Title: serS (Serine--tRNA ligase) in Staphylococcus aureus

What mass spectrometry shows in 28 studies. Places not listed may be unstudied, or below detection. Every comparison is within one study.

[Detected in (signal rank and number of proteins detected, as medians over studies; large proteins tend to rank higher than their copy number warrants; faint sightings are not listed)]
• cultured cells  #160 of 1300 (22 studies, middle half 130 to 200)

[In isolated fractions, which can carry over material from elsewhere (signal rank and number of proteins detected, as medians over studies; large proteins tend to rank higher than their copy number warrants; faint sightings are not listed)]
• cultured cells, cytoplasm  #80 of 730 (1 study)
• cultured cells, insoluble fraction  #90 of 600 (1 study)
• cultured cells, culture medium  #96 of 550 (4 studies, 41 to 310)
• cultured cells, cell surface  #180 of 660 (2 studies, 150 to 210)

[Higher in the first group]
• culture supernatant (secretome) of methicillin-resistant Staphylococcus aureus MRSA-1369 grown in chemically defined medium | SS1045B (0.5 uM, 18 h) vs DMSO vehicle | 1.6× (n=3)

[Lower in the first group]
• S. aureus Newman cultured in TSB | crizotinib (0.5x MIC, 1 h) vs untreated | 2× (n=3)
• S. aureus Newman cultured in TSB | crizotinib (0.5x MIC, 2 h) vs untreated | 2.5× (n=3)
• Staphylococcus aureus USA300 LAC wild-type cells grown in TSB | 500 µM 2,2-dipyridyl (6 h) vs untreated | 2.5× (n=3)
• Staphylococcus aureus USA300 Lac (JE2) cells | 6 µM L15 (5 h) vs DMSO | 1.5× (n=4)
• Staphylococcus aureus JE2 (MRSA) cultures grown on agar | growth on bovine serum vs growth on BHI | 2.7× (n=5)
• Staphylococcus aureus JE2 (MRSA) cultures grown on agar | growth in milk vs growth on BHI | 2.1× (n=5)

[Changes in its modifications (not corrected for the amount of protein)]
• S43 phosphorylation (P95689): Staphylococcus aureus NCTC 8325 cells | acidic pH 5.5 vs pH 7.4, wild type | 2.2× lower (n=4)
• S56 phosphorylation (P95689): Staphylococcus aureus NCTC 8325 cells | acidic pH 5.5 vs pH 7.4, wild type | 2.4× lower (n=4)